## ubc-12 (NEDD8-conjugating enzyme ubc-12) in Caenorhabditis elegans

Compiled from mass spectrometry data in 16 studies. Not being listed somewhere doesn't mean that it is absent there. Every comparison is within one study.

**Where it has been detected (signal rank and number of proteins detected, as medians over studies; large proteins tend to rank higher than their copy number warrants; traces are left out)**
embryo  no. 660 of 1900 (1 study)
whole organism  no. 1600 of 3800 (3 studies, 750 to 2200)
whole body  no. 1900 of 5200 (6 studies, 1400 to 3200)
young adult  no. 2400 of 5200 (2 studies, 1700 to 3100)
whole animal  no. 2200 of 4100 (2 studies, 1200 to 3200)
dauer larva  no. 2100 of 3100 (1 study)
L4 larva  no. 3000 of 6000 (1 study)

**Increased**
ufd-3 mutant vs wild type — whole Caenorhabditis elegans worms — 1.6-fold (n=3)
added Sip1 vs no added chaperone — insoluble fraction of lysate from non-synchronized hsp-17 deletion Caenorhabditis elegans heated at 37 °C — 3.5-fold (n=4)

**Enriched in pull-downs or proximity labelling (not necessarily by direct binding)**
Hsp16.2 pull-down vs pre-immune serum control, at 20 °C — antiserum co-immunoprecipitations from lysate of mixed-stage Caenorhabditis elegans worms — 2.5-fold (n=3)